Caenorhabditis elegans emc-2 (ER membrane protein complex subunit 2)

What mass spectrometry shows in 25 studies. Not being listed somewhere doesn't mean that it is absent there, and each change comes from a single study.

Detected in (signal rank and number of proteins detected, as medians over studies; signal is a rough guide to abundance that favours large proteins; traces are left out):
whole animal | rank 1200 of 4700 (4 studies, 950 to 1500)
whole worm | rank 680 of 1400 (1 study)
larva | rank 1100 of 3300 (1 study)
whole organism | rank 1300 of 4100 (6 studies, 1100 to 1600)
intestine | rank 950 of 2100 (1 study)
dauer larva | rank 1200 of 3100 (1 study)
gonad | rank 1100 of 2500 (1 study)
embryo | rank 1000 of 1900 (1 study)
young adult | rank 1700 of 5200 (2 studies, 1600 to 1800)
whole body | rank 1800 of 5100 (4 studies, 1100 to 2000)
L4 larva | rank 1200 of 1700 (1 study)
adult worm | rank 1300 of 2100 (1 study)

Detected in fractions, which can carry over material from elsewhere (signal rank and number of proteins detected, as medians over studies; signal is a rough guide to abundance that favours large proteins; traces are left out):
whole animal, polysomes | rank 650 of 2900 (1 study)

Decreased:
added Sip1 vs no added chaperone — soluble fraction of lysate from non-synchronized hsp-17 deletion Caenorhabditis elegans heated at 37 °C — 1.5x (n=4)
added Sip1 vs no added chaperone — insoluble fraction of lysate from non-synchronized hsp-17 deletion Caenorhabditis elegans heated at 37 °C — 1.6x (n=4)

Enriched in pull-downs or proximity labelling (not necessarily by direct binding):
SUTU-7::TurboID pull-down vs SEC-61.B TurboID control — streptavidin pull-downs of biotinylated proteins from whole L4/young adult Caenorhabditis elegans MP3 strain — 2.8x (n=3)
SUTU-7::TurboID pull-down in maco-1 mutant vs SEC-61.B TurboID control — streptavidin pull-downs of biotinylated proteins from whole L4/young adult Caenorhabditis elegans MP3 strain — 2.6x (n=3)

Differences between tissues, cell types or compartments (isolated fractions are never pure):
gonad vs intestine, single-worm tissue — Caenorhabditis elegans — 1.7x lower (n=6)
gonad vs intestine, tissue pooled from five worms — Caenorhabditis elegans — 1.7x lower (n=4)